Title: Homo sapiens Protein spire homolog 2 (SPIRE2)

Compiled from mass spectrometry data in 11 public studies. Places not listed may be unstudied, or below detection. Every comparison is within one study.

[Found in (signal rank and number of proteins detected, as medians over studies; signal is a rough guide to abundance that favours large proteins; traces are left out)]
  iPSC-derived cardiomyocytes | #3300 of 6000 (1 study)
  SK-MEL-28 cells | #5200 of 11000 (1 study)

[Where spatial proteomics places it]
  cytosol, including cytoskeleton | HCC827 cells

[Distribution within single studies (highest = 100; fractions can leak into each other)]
  HCC1937 cells 100, HCC70 cells 83, HCC1569 cells 77, HCC1187 cells 69, down to SK-BR-3 cells 52
  T47D cells 100, HCC1419 cells 77, BT-20 cells 62, SUM149PT cells 58, down to CAL-51 cells 35

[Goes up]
  Plasmax vs EMEM culture medium [human CRL-1620 brain cancer cells]: 1.9-fold (n=3)
  day 2 vs day 0 of neuronal differentiation [H9 human embryonic stem cells differentiating into induced neurons by NGN2 induction]: 2.1-fold (n=2)
  day 4 vs day 0 of neuronal differentiation [H9 human embryonic stem cells differentiating into induced neurons by NGN2 induction]: 2.7-fold (n=2)
  day 6 vs day 0 of neuronal differentiation [H9 human embryonic stem cells differentiating into induced neurons by NGN2 induction]: 4.1-fold (n=2)
  day 8 vs day 0 of neuronal differentiation [H9 human embryonic stem cells differentiating into induced neurons by NGN2 induction]: 4.4-fold (n=2); this study has 2 more such comparisons
  day 7 of neuronal induction vs undifferentiated iPSCs [human iPSC-derived cells carrying doxycycline-inducible NGN2, cultured feeder-free]: quantified only in Day 7 neurons (n=3)
  day 14 of neuronal induction vs undifferentiated iPSCs [human iPSC-derived cells carrying doxycycline-inducible NGN2, cultured feeder-free]: quantified only in Day 14 neurons (n=3)
  tamoxifen-resistant (TAMR) vs parental, both serum-starved and unstimulated [human MCF7 breast cancer cells]: 3-fold (n=3)

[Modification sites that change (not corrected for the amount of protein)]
  S371 phosphorylation (Q8WWL2): 10% serum (10 min) vs untreated [human cardiac myocytes (HCM) in culture]: 3.3-fold lower (n=4)
  S371 phosphorylation (Q8WWL2): cisplatin for 24 h vs untreated, V5-CT45 cells [human OVCAR5 ovarian cancer cells]: quantified only in CT45 untreated (n=4)
  S387 phosphorylation (Q8WWL2): 10% serum (10 min) vs untreated [human cardiac myocytes (HCM) in culture]: 2.6-fold lower (n=4)
  S387 phosphorylation (Q8WWL2): 10% serum (10 min) vs untreated [human MIA PaCa-2 cells]: 2.4-fold lower (n=4)
  S440 phosphorylation (Q8WWL2): 10% serum (10 min) vs untreated [human cardiac myocytes (HCM) in culture]: 2-fold higher (n=4)
  S442 phosphorylation (Q8WWL2): 10% serum (10 min) vs untreated [human cardiac myocytes (HCM) in culture]: 2.7-fold lower (n=4)
  S442 phosphorylation (Q8WWL2): 10% serum (10 min) vs untreated [human ML-1 cells]: 1.9-fold lower (n=4)
  S442 phosphorylation (Q8WWL2): 8 days vs 0 min of differentiation [human pluripotent stem cells differentiating into cerebral organoids]: 1.5-fold higher (n=4)
  S507 phosphorylation (Q8WWL2): cisplatin for 24 h vs untreated, V5-CT45 cells [human OVCAR5 ovarian cancer cells]: quantified only in CT45 cisplatin 24h (n=4)